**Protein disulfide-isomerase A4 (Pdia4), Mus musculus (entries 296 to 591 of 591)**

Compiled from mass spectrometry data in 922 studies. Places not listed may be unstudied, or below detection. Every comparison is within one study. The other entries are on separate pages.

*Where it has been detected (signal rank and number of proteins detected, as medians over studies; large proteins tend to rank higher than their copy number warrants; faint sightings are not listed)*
  intestinal crypts	rank 710 of 3800 (2 studies, 430 to 980)
  frontal cortex	rank 850 of 5400 (2 studies, 520 to 1200)
  cornea	rank 370 of 1000 (2 studies, 280 to 450)
  saliva	rank 600 of 2700 (1 study)
  retina	rank 640 of 3100 (15 studies, middle half 420 to 760)
  morula	rank 770 of 4300 (2 studies, 670 to 860)
  superior mesenteric artery	rank 580 of 2400 (1 study)
  Pfa1 cells	rank 760 of 4100 (1 study)
  Hoxb8-derived neutrophils	rank 750 of 3900 (1 study)
  paw skin	rank 1000 of 6900 (2 studies, 980 to 1000)
  kidney cortex	rank 500 of 1700 (2 studies, 300 to 710)
  Pfa1 embryonic fibroblasts	rank 530 of 1900 (1 study)
  heart endothelial cells	rank 350 of 820 (1 study)
  brainstem	rank 870 of 5000 (2 studies, 290 to 1400)
  right atrium	rank 910 of 5500 (2 studies, 570 to 1300)
  skeletal muscle endothelial cells	rank 350 of 810 (1 study)
  primary neurons	rank 1200 of 9200 (1 study)
  pancreatic ductal adenocarcinoma xenograft (Homo sapiens with Mus musculus)	rank 670 of 2800 (1 study)
  urine	rank 590 of 2000 (1 study)
  muscle-tendon junction	rank 770 of 3400 (1 study)
  skeletal muscle fibers	rank 540 of 1700 (2 studies, 390 to 690)
  rectus femoris muscle	rank 690 of 2700 (1 study)
  mammary tumor cells	rank 700 of 2800 (2 studies, 350 to 1100)
  PMJ2-R cells	rank 260 of 370 (1 study)
  left atrium	rank 1000 of 5300 (2 studies, 630 to 1400)
  dentate gyrus granule cell layer	rank 860 of 3700 (1 study)
  brown adipose tissue	rank 880 of 3800 (12 studies, middle half 560 to 1100)
  feces (microbial community with Mus musculus)	rank 390 of 750 (1 study)
  cerebral cortex	rank 970 of 4500 (15 studies, middle half 690 to 1400)
  naive CD4+ T cells	rank 860 of 3500 (4 studies, 560 to 1700)
  nucleus accumbens	rank 1100 of 5400 (1 study)
  hippocampus	rank 1000 of 4200 (43 studies, middle half 770 to 1400)
  cardiomyocytes	rank 970 of 3900 (2 studies, 690 to 1200)
  middle cerebral artery	rank 510 of 1100 (1 study)
  ascites	rank 600 of 1500 (2 studies, 60 to 1100)
  blood myeloid cells	rank 1200 of 6000 (1 study)
  striatum	rank 1100 of 5100 (9 studies, middle half 900 to 1600)
  brain	rank 1100 of 4400 (44 studies, middle half 550 to 1400)
  cornea (Mus musculus with Homo sapiens)	rank 460 of 830 (1 study)
  splenic CD4+ T cells	rank 710 of 1700 (1 study)
  activated CD4+ T cells	rank 1200 of 4600 (2 studies, 850 to 1500)
  cerebellum	rank 1000 of 3600 (11 studies, middle half 790 to 1200)
  hypothalamus	rank 1200 of 5000 (8 studies, middle half 1100 to 1300)
  spinal cord	rank 1000 of 3300 (5 studies, 340 to 1500)
  tear fluid	rank 640 of 1300 (2 studies, 570 to 700)
  corpus callosum	rank 1300 of 5100 (2 studies, 1000 to 1600)
  heart	rank 1100 of 3900 (31 studies, middle half 810 to 1400)
  olfactory bulb	rank 1100 of 3600 (3 studies)
  blood plasma	rank 740 of 1400 (2 studies, 200 to 1300)
  skeletal muscle	rank 1100 of 3300 (13 studies, middle half 780 to 1400)
  bone marrow stromal cells	rank 560 of 800 (1 study)
  right ventricle	rank 1400 of 4800 (4 studies, 900 to 1900)
  small mesenteric artery	rank 670 of 1100 (1 study)
  cortex	rank 1400 of 4200 (3 studies, 890 to 1400)
  motor cortex	rank 1000 of 2100 (1 study)
  cerebrospinal fluid	rank 1000 of 1900 (3 studies, 940 to 1100)
  cerebral microvessels	rank 1200 of 2300 (1 study)
  left ventricle	rank 1700 of 4700 (6 studies, 820 to 2000)
  dentate gyrus	rank 1600 of 3800 (2 studies, 1400 to 1700)
  heart infarct border zone	rank 1400 of 2900 (1 study)
  soleus muscle	rank 1800 of 4500 (6 studies, 920 to 2000)
  gastrocnemius muscle	rank 1600 of 3400 (5 studies, 920 to 2300)
  tibialis anterior muscle	rank 1400 of 2400 (2 studies, 1100 to 1600)
  reticulocytes	rank 1300 of 2000 (1 study)
  midbrain	rank 2200 of 5100 (1 study)
  medial prefrontal cortex	rank 1700 of 2400 (1 study)
  hippocampal graft (Homo sapiens with Mus musculus)	rank 3400 of 7600 (1 study)

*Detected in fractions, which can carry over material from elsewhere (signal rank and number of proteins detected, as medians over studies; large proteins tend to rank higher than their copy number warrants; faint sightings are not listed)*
  bone marrow-derived dendritic cells, phagosomes	rank 17 of 2300 (1 study)
  splenic dendritic cells, intracellular compartment	rank 26 of 1500 (1 study)
  embryonic fibroblasts, membranes	rank 43 of 3700 (1 study)
  primary myoblasts, cytoplasm	rank 47 of 3800 (1 study)
  placenta, extracellular vesicles	rank 27 of 1200 (1 study)
  pancreas, soluble fraction	rank 50 of 4000 (1 study)
  MC3T3-E1 osteoblasts, extracellular vesicles	rank 23 of 650 (1 study)
  liver, post-nuclear supernatant	rank 59 of 3800 (1 study)
  adipocytes, extracellular vesicles	rank 44 of 1800 (1 study)
  hepatic stellate cells, membranes	rank 73 of 3900 (1 study)
  RAW264.7 cells, extracellular vesicles	rank 39 of 930 (1 study)
  primary hepatocytes, insoluble fraction	rank 60 of 2200 (1 study)
  primary hepatocytes, culture medium	rank 77 of 2900 (1 study)
  small intestinal epithelial cells, membranes	rank 140 of 6400 (1 study)
  bone marrow c-Kit+ cells, culture medium	rank 60 of 1000 (1 study)
  bone marrow, membranes	rank 180 of 8500 (1 study)
  lung, extracellular vesicles	rank 110 of 2600 (1 study)
  small intestine, extracellular vesicles	rank 65 of 900 (1 study)
  hepatic stellate cells, cytosol	rank 120 of 3100 (1 study)
  liver, cytoplasm	rank 190 of 6600 (1 study)
  cancer-associated fibroblasts, culture medium	rank 140 of 3400 (1 study)
  J774 macrophages, light membranes	rank 170 of 3100 (1 study)
  kidney, extracted fraction	rank 150 of 2300 (1 study)
  mesothelial cells, membranes	rank 250 of 6000 (1 study)
  MC3T3-E1 cells, matrix vesicles	rank 140 of 1600 (1 study)
  cortical cultures, culture medium (Mus musculus with Human alphaherpesvirus 1)	rank 180 of 2600 (1 study)
  lung, soluble fraction	rank 170 of 1900 (1 study)
  Renca cells, extracellular vesicles	rank 110 of 840 (1 study)
  3T3-J2 fibroblasts, culture medium	rank 140 of 1100 (1 study)
  lung, insoluble fraction	rank 200 of 2000 (1 study)
  testis, 80S ribosomes	rank 170 of 1400 (1 study)
  cortical cultures, culture medium	rank 230 of 2500 (1 study)
  astrocytes, culture medium	rank 280 of 3400 (1 study)
  liver, mitochondria	rank 200 of 1800 (8 studies, middle half 150 to 250)
  Melan-a cells, culture medium	rank 140 of 850 (1 study)
  8661 pancreatic cancer cells, culture medium	rank 250 of 2600 (1 study)
  9091 pancreatic cancer cells, culture medium	rank 260 of 2700 (1 study)
  embryonic stem cells, cytosol	rank 290 of 3300 (1 study)
  Tm1 cells, culture medium	rank 160 of 940 (1 study)
  brain, extracellular vesicles	rank 240 of 2100 (1 study)
  C2C12 cells, cytoplasm	rank 440 of 6900 (1 study)
  liver, nuclear extract	rank 430 of 6500 (1 study)
  bone marrow-derived macrophages, phagosomes	rank 240 of 2100 (1 study)
  retina photoreceptor segments, photoreceptor segments	rank 300 of 3000 (1 study)
  kidney, integral membranes	rank 230 of 1700 (1 study)
  dental epithelium, cytoplasm	rank 160 of 790 (1 study)
  liver, nucleus	rank 290 of 2800 (1 study)
  frontal cortex, synaptosomes	rank 300 of 3000 (1 study)
  embryonic stem cells, nuclear extract	rank 320 of 3200 (2 studies, 240 to 400)
  cerebral cortex, synaptoneurosomes	rank 520 of 8600 (1 study)
  lung, nuclear extract	rank 480 of 7400 (1 study)
  retina outer nuclear layer, outer nuclear layer	rank 320 of 3200 (1 study)
  small intestinal epithelial cells, cytosol	rank 410 of 4900 (1 study)
  T-cell blasts, exosomes	rank 340 of 3100 (1 study)
  intestinal organoids, mitochondria	rank 320 of 2700 (1 study)
  bone marrow-derived macrophages, culture medium	rank 220 of 1200 (1 study)
  C2C12 myotubes, culture medium	rank 230 of 1200 (1 study)
  bone marrow neutrophils, neutrophil extracellular traps (Mus musculus with SFTS virus)	rank 440 of 4200 (1 study)
  brain microvessels, microvascular fragments	rank 660 of 9100 (1 study)
  dental epithelium, nucleus	rank 310 of 2000 (1 study)
  M1 myeloid leukemia cells, cell surface	rank 220 of 990 (1 study)
  SCLC cells, extracellular vesicles	rank 340 of 2300 (1 study)
  brown adipocytes, mitochondria	rank 410 of 3200 (1 study)
  MH-S cells, extracellular vesicles	rank 480 of 4300 (1 study)
  gonadal white adipocytes, culture medium	rank 620 of 6900 (1 study)
  fibroblasts, culture medium	rank 330 of 1900 (2 studies, 240 to 420)
  liver, membranes	rank 450 of 3500 (1 study)
  brain, membranes	rank 480 of 3900 (3 studies, 250 to 520)
  kidney, nuclear extract	rank 660 of 7200 (1 study)
  brain endothelial cells, culture medium	rank 350 of 2000 (1 study)
  embryonic stem cells, cell surface	rank 260 of 1000 (1 study)
  gastrocnemius muscle, soluble fraction	rank 540 of 4300 (1 study)
  stem cells, chromatin	rank 540 of 4300 (1 study)
  heart left ventricle, soluble fraction	rank 540 of 3800 (1 study)
  hippocampus, synaptosomes	rank 540 of 3900 (4 studies, 340 to 1200)
  kidney tubular epithelial cells, mitochondria	rank 330 of 1400 (1 study)
  T-cell blasts, T-cell immunological synaptosomes	rank 520 of 3300 (1 study)
  Engelbreth-Holm-Swarm sarcoma, extracellular matrix	rank 370 of 1600 (1 study)
  urinary bladder, integral membranes	rank 400 of 1800 (1 study)
  lung, integral membranes	rank 440 of 2200 (1 study)
  retina, membranes	rank 620 of 4200 (1 study)
  brain and spinal cord, myelin	rank 640 of 4400 (1 study)
  reprogrammed hepatocytes, culture medium	rank 400 of 1700 (1 study)
  Neuro-2a cells, soluble fraction	rank 360 of 1300 (1 study)
  induced regulatory T cells, cell surface	rank 500 of 2400 (1 study)
  iKras PDAC cells, RNA-bound proteins (OOPS interface)	rank 490 of 2200 (1 study)
  GT1-7 cells, light organelle pellet	rank 650 of 3500 (1 study)
  E0771 LM2 cells, plasma membrane	rank 640 of 3300 (1 study)
  embryonic fibroblasts, cytoplasm	rank 490 of 2000 (1 study)
  cerebral cortex, synaptosomes	rank 910 of 6400 (2 studies, 340 to 1500)
  pancreatic cancer cells, culture medium	rank 610 of 2800 (1 study)
  heart, mitochondria	rank 540 of 2000 (1 study)
  cortical neuron soma, soma	rank 920 of 5800 (1 study)
  iKras PDAC cells, OOPS organic phase	rank 650 of 2600 (1 study)
  embryonic stem cells, nucleus	rank 830 of 4200 (3 studies, 500 to 1700)
  heart, membranes	rank 900 of 4900 (1 study)
  mesothelial cells, cytosol	rank 870 of 4200 (1 study)
  GT1-7 cells, mitochondria	rank 820 of 3400 (1 study)
  brain, nucleus	rank 770 of 3100 (1 study)
  spleen, integral membranes	rank 660 of 2200 (1 study)
  brain, synaptic vesicles	rank 790 of 3100 (1 study)
  brain, mitochondria	rank 810 of 3100 (1 study)
  inferior colliculus, synaptosome-enriched P2 fraction	rank 1000 of 4700 (1 study)
  brain, synaptoneurosomes	rank 990 of 4300 (1 study)
  striatum, synaptosomes	rank 1400 of 7800 (1 study)
  bone marrow neutrophils, neutrophil extracellular traps	rank 1200 of 4600 (1 study)
  early differentiated embryonic stem cells, chromatin	rank 1100 of 4200 (1 study)
  hippocampus, cytosol	rank 1600 of 7800 (1 study)
  cerebral cortex, cytosol	rank 1600 of 8200 (1 study)
  spinal cord, insoluble fraction	rank 1100 of 3800 (1 study)
  bone marrow, cytoplasm	rank 2000 of 7300 (1 study)

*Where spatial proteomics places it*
  endoplasmic reticulum	cortical neurons, kidney, liver, tibialis anterior muscle
  endoplasmic reticulum and golgi apparatus	E14TG2a cells

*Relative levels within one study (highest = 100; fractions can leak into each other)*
  metaphase II oocytes 100, 1-cell embryo 92, germinal vesicle oocytes 91, 2-cell embryo 74, down to morula 2
  podocytes 100, glomerular endothelial cells 38, mesangial cells 38
  liver 100, kidney 31, brain 18
  lung 100, spleen 74, kidney 41, thymus 31
  late 1-cell embryo 100, MII oocytes 98, late 2-cell embryo 87, 4-cell embryo 78, down to morula 24
  tendon 100, muscle-tendon junction 36, skeletal muscle 22
  BV-2 cells 100, cultured microglia 99, microglia 46
  liver 100, kidney 41, brain 24
  liver 100, large intestine 53, gonadal adipose tissue 52, subcutaneous white adipose tissue 47, down to brain 10
  dorsal root ganglion 100, sciatic nerve 50, paw skin 33, dorsal spinal cord 33
  fractions of neural stem cells: nucleus 100, whole 93, cytosol 49
  fractions of 4T1 cells: motile vesicles 100, blebbisomes 16, 2800 g pellet 12, large extracellular vesicles 5, down to small extracellular vesicles 1

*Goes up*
  aorta segments of adult male Apoe-/- mice; angiotensin II infusion vs saline: 1.8-fold (n=48)
  aorta of Ldlr-deficient mice; high-fat diet vs regular chow diet, 6 months: 1.8-fold (n=4)
  B cells purified from lymph nodes of adult C57BL/6 mice; anti-CD40 + IL-4 (40 h) vs naive: 1.9-fold (n=3)
  brown adipose tissue of mice; Emc3 knockout vs floxed control: 1.7-fold (n=3)
  C2C12 mouse myotubes; sorafenib vs DMSO: 1.5-fold (n=3)
  primary CD4+ T cells from mice transduced with an empty vector; CD3/CD28 activation for 48 h vs non-stimulated, empty vector: 1.6-fold (n=4)
  cochleae of male BALB/c mice vs cochleae of adult male BALB/c mice; neonatal vs normal-hearing adult: 3.6-fold (n=3)
  EpCAM+ colonic epithelial cells sorted from distal colon of C57BL/6 mice; CRM12 C. rodentium-attached cells (6 dpi) vs uninfected: 1.4-fold (n=3)
  corpus callosum of mice; lysolecithin lesion at 7 dpi vs no injection: 2-fold (n=4)
  corpus callosum of mice; lysolecithin lesion at 14 dpi vs no injection: 2.2-fold (n=5)
  primary cortico-hippocampal neurons from Atg16l1flox:CAG-CreTmx mice cultured in vitro; Atg16l1 knockout (tamoxifen) vs wild type (ethanol): 1.7-fold (n=3)
  mouse embryonic fibroblasts and early iPSC colonies during reprogramming with Yamanaka factors; CYLD-deficient vs wild-type, day 3 of reprogramming: 1.6-fold (n=3)
  heart tissue of mice; heterozygous Chchd10 mutant knock-in vs wild type: 1.5-fold (n=4)
  hearts of mice; AAV wild-type Rbm20 vs PBS, in wild-type mice: 1.4-fold (n=4)
  culture medium of mini-gut organoids grown from mouse Lgr5+ intestinal stem cells; differentiated enterocyte-like state (Wnt inhibition with IWP-2) vs crypt-like state (Wnt stimulation with CHIR99021): 2-fold (n=2)
  kidney of adult mice; unilateral ureteral obstruction vs sham operation: 1.6-fold (n=5)
  Slc33a1 knockout KPK mouse lung cancer cells; Slc33a1 knockout with empty vector vs Slc33a1 cDNA add-back: 1.4-fold (n=3)
  leukemia stem cell-enriched GFP+Kit+ bone marrow cells from mice transplanted with LSK cells transduced with an oncogene; AML1-ETO-driven vs MLL-AF9-driven leukemia: 1.6-fold (n=4)
  mitochondria isolated from liver of adult C3H/HeJ mice; DEN-induced tumor vs saline-treated liver: 2.7-fold (n=8)
  mitochondria isolated from liver of adult C3H/HeJ mice; DEN-induced tumor vs nontumor tissue of DEN-treated mice: 2.6-fold (n=9)
  liver of C57BL/6N-background mice; Apc/Smad4 intestinal cancer cachexia vs wild-type littermates, females: 1.3-fold (n=2)
  liver of C57BL/6N-background mice; Apc/Smad4 intestinal cancer cachexia vs wild-type littermates, males: 1.7-fold (n=2)
  liver of BALB/c nude mice; SEKI melanoma xenograft cachexia vs tumour-free controls, females: 1.6-fold (n=2)
  liver of BALB/c nude mice; SEKI melanoma xenograft cachexia vs tumour-free controls, males: 1.5-fold (n=2)
  cytoplasmic fraction of livers from 3-month-old C57BL/6 mice; hepatocyte-specific Atg7 knockout vs control: 1.6-fold
  cytoplasmic fraction of livers from 3-month-old C57BL/6 mice; hepatocyte Atg7 knockout with p62 S351A vs control: 1.5-fold
  lungs of adult mice with doxycycline-inducible Nedd4-2 deletion in lung epithelial cells and littermate controls; Nedd4-2 conditional knockout vs control, both on vehicle food: 1.6-fold (n=8)
  cultured primary mouse mast cells; IL-4 vs untreated: 1.6-fold (n=4)
  cultured primary mouse mast cells; IgE and IL-4 vs untreated: 1.6-fold (n=4)
  cultured primary mouse mast cells; IL-4 and IL-33 vs untreated: 2-fold (n=4)
  cultured primary mouse mast cells; IgE, IL-4 and IL-33 vs untreated: 2.4-fold (n=4)
  matrix vesicles isolated from extracellular matrix of MC3T3-E1 mouse osteoblast cultures; day 21 vs day 7 of osteogenic differentiation: 2-fold (n=3)
  CD11b-positive microglia isolated from cerebrum of mice; APP NL-G-F knock-in vs wild type, 12 months old: 1.5-fold (n=3)
  oocytes isolated from mouse ovaries; postnatal day 5 vs day 2: 2.3-fold (n=6)
  islets of Langerhans from young adult mice; beta-cell Atg7 knockout vs littermate control: 1.9-fold (n=3)
  right ventricle of mice; Pkp2 conditional knockout vs control: 1.9-fold (n=5)
  sorted male germ cells from mouse testis; zygotene vs leptotene spermatocytes: 2.2-fold (n=3)
  spinal cord of mice; spinal cord injury (7 days) vs sham: 7.9-fold (n=3)
  spleen of C57BL/6J mice; 4 weeks vs 1 week of age: 1.8-fold (n=10)
  flow-sorted splenic CD4+ T cells from Plasmodium chabaudi-infected mice at day 6 of infection; activated (CD11a-positive) vs control (CD11a-negative) CD4+ T cells, in wild-type mice: 1.8-fold (n=3)
  flow-sorted splenic CD4+ T cells from Plasmodium chabaudi-infected mice at day 6 of infection; activated (CD11a-positive) vs control (CD11a-negative) CD4+ T cells, in P2rx7 knockout mice: 2.6-fold (n=3)
  synaptic membrane fraction from striatum of mice; glutamatergic neuron-specific Fbxo7 knockout vs wild type: 1.7-fold (n=3)
  superior mesenteric artery of 14-week-old mice; smooth muscle-specific LRP1 knockout vs wild type: 1.8-fold (n=4)

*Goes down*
  conditioned medium of lethally irradiated mouse 3T3-J2 fibroblast feeder cells; low-quality vs standard-quality feeder layer, medium at 6 h: 1.9-fold (n=3)
  conditioned medium of lethally irradiated mouse 3T3-J2 fibroblast feeder cells; low-quality vs standard-quality feeder layer, medium at 16 h: 1.6-fold (n=3)
  mouse oocytes and preimplantation embryos; 8-cell embryo vs 4-cell embryo: 2.3-fold (n=3)
  blastocysts from C57BL/6J female x PWK/PhJ male mice, cultured in vitro from 8-cell embryos vs full-grown oocytes of C57BL/6J female mice; blastocyst vs full-grown oocyte: 4.5-fold (n=2)
  single pre-implantation mouse embryos; FOXO inhibitor vs none, both with L-carnitine under mTOR inhibitor for 5 days: 1.8-fold (n=5)
  membrane fraction of bone marrow cells from INR leukemic mice co-cultured with bone marrow endothelial cells; Compound 27 Elovl1 inhibitor (7 days) vs vehicle: 4.1-fold (n=3)
  brain of C57BL/6J mice; 4 weeks vs 1 week of age: 1.6-fold (n=9)
  mouse embryonic fibroblasts and early iPSC colonies during reprogramming with Yamanaka factors; day 3 vs day 0 of reprogramming, wild-type: 1.8-fold (n=3)
  mouse embryonic fibroblasts and early iPSC colonies during reprogramming with Yamanaka factors; day 3 vs day 0 of reprogramming, CYLD-deficient: 1.7-fold (n=3)
  mouse E14Tg2a embryonic stem cells; serum/LIF steady state vs 2iL ground state: 1.9-fold (n=3)
  hippocampus of adult mice; type 2 diabetes (DMSO vehicle) vs healthy control: 1.5-fold (n=4)
  neutrophils differentiated from mouse Hoxb8 cells for 4 days vs mouse Hoxb8 cell-derived progenitors, before differentiation; day 4 neutrophils vs day 0 progenitors, control cells: 1.7-fold (n=3)
  inguinal white adipose tissue of adult male C57BL/6J mice; high-fat diet-induced obesity vs chow-fed control: 1.5-fold (n=5)
  whole lenses of postnatal day 30 C57BL/6J mice vs whole lenses of postnatal day 1 C57BL/6J mice; postnatal day 30 vs postnatal day 1, wild type: 1.4-fold (n=3)
  liver of mice; liver-specific Lonp1 knockout vs wild type: 2.8-fold (n=3)
  lungs of adult mice with doxycycline-inducible Nedd4-2 deletion in lung epithelial cells and littermate controls; pirfenidone vs vehicle in Nedd4-2 conditional knockout mice: 1.5-fold (n=8)
  quiescent primary lung fibroblasts from mice, grown to confluence in culture; 450 mOsm/l medium vs 350 mOsm/l control, both at 37 °C: 1.9-fold (n=2)
  quiescent primary lung fibroblasts from mice, grown to confluence in culture; 32 °C vs 37 °C, both in 350 mOsm/l medium: 2.8-fold (n=2)
  oocyte-like cells (mini-oocytes) induced in culture from mouse embryonic stem cells vs fully grown oocytes collected from ovaries of mice; 4F mini-oocytes (day 21) vs in vivo fully grown oocytes: 2-fold (n=3)
  oocyte-like cells (mini-oocytes) induced in culture from mouse embryonic stem cells vs fully grown oocytes collected from ovaries of mice; 8F mini-oocytes (day 21) vs in vivo fully grown oocytes: 1.9-fold (n=3)
  mouse oocytes and pre-implantation embryos, zona pellucida removed; morula vs 8-cell embryo: 9.7-fold (n=2)
  prostate tissue of mice; hormone pellet (8 weeks) vs untreated: 1.5-fold (n=7)
  serum-free conditioned medium of mouse RAW264.7 macrophage cells; DMXAA (4 h) vs DMSO: 1.9-fold (n=3)
  microvesicles isolated from culture medium of mouse RAW 264.7 macrophages; Mycobacterium abscessus infection vs uninfected: 1.6-fold (n=3)
  striatum of mice; R6/2 vs non-carrier, both with astrocyte-targeted ZFP: 2.6-fold (n=3)
  subcutaneous white adipose tissue of male C57BL/6J mice; cold (5 °C) vs thermoneutral (30 °C), 3 weeks: 1.7-fold (n=5)

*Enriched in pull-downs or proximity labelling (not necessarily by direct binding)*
  TurboID streptavidin pull-downs from mouse embryonic fibroblast cells; TurboID pull-down vs general negative control: 2.4-fold (n=5)
  anti-human alpha-1 antitrypsin immunoprecipitates from livers of male C57BL/6J mice; anti-Z-AAT immunoprecipitation in PiZ mice vs in wild-type mice: quantified only in AAT IP PiZ (n=4)
  streptavidin pull-downs from mouse MuTuDC dendritic cells expressing TurboID-IRAP; biotin added vs no biotin, after yeast cell uptake: 13-fold (n=4)
  streptavidin pull-downs from mouse N2a cells stably expressing myc-APEX2-CCNF; APEX2-CCNF biotinylation with biotin-phenol vs without biotin-phenol: 14-fold (n=3)

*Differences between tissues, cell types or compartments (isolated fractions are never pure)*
  extracellular vesicles from mouse 4T1 breast cancer cells; MoVes vs small EVs: 160-fold higher (n=3)
  extracellular vesicles from mouse 4T1 breast cancer cells; MoVes vs large EVs: 16-fold higher (n=3)
  Mus musculus brain; pericentric heterochromatin vs whole nuclei, brain: quantified only in brain nuclei (n=3)
  Mus musculus; brain capillary fraction vs whole brain lysate: 1.8-fold higher (n=4)
  Mus musculus; isolated brain endothelial cells vs full brain tissue: 4.6-fold higher (n=4)
  Mus musculus synaptic membranes; cerebellum vs hippocampus, males: 1.6-fold lower (n=4)
  Mus musculus; secretory progenitors and deep crypt secretory cells vs stem cells: 1.6-fold higher (n=3)
  Mus musculus; tuft cells vs secretory progenitors and deep crypt secretory cells: 2.5-fold lower (n=3)
  Mus musculus; dorsal spinal cord vs dorsal root ganglia: 3-fold lower (n=6)
  Mus musculus; heart vs skeletal muscle: 1.4-fold higher (n=4)
  Mus musculus; kidney vs brain: 1.7-fold higher (n=2)
  Mus musculus; kidney vs brain: 1.6-fold higher (n=2)
  Mus musculus nuclear extract; kidney vs liver, ZT4: 1.6-fold lower (n=3)
  Mus musculus nuclear extract; kidney vs liver, ZT7: 1.6-fold lower (n=3)
  Mus musculus nuclear extract; kidney vs liver, ZT10: 2.1-fold lower (n=3)
  Mus musculus; abscess vs cortex, 4 days post infection: 2-fold higher (n=3)
  Mus musculus; liver vs kidney: 1.8-fold higher (n=4)
  Mus musculus; liver vs brain: 5.5-fold higher (n=2)
  Mus musculus; liver vs brain: 4.1-fold higher (n=2)
  Mus musculus; lung vs kidney: 2.1-fold higher (n=3)
  Mus musculus membranes; lung vs liver: 4.3-fold lower (n=3)
  Mus musculus nuclear extract; lung vs liver, ZT10: 1.7-fold lower (n=3)
  mouse neural stem cells; nucleus vs cytosol: 1.9-fold higher (n=4)
  Mus musculus; podocytes vs endothelial cells: 2.5-fold higher (n=5)
  heart tissue of mice; right atrium vs right ventricle: 1.7-fold higher (n=3)
  Mus musculus T-cell blasts; exosomes vs parental cell lysate: 2-fold higher (n=3)
  Mus musculus T-cell blasts; TIS vs parental cell lysate: 2.1-fold higher (n=3)
  Mus musculus T-cell blasts; exosomes vs parental cell lysate: 1.8-fold lower (n=3)
  soleus muscle of mice, dissected into parts; tendon vs central muscle: 4.5-fold higher (n=4)
  soleus muscle of mice, dissected into parts; tendon vs muscle-tendon junction: 2.6-fold higher (n=4)
  Mus musculus; thymus vs spleen: 2.8-fold lower (n=3)